**PIGG, Phosphatidylinositol glycan anchor biosynthesis class G in Sus scrofa [A0A5G2QC82]**

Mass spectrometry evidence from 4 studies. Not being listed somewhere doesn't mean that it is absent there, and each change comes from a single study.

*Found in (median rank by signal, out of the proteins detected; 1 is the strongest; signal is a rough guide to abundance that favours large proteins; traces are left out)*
cecum; no. 1300 of 3500 (1 study)
granulosa cells; no. 1900 of 3100 (1 study)
anterior pituitary cells; no. 3000 of 6400 (1 study)
pancreatic ductal organoids; no. 3800 of 8300 (1 study)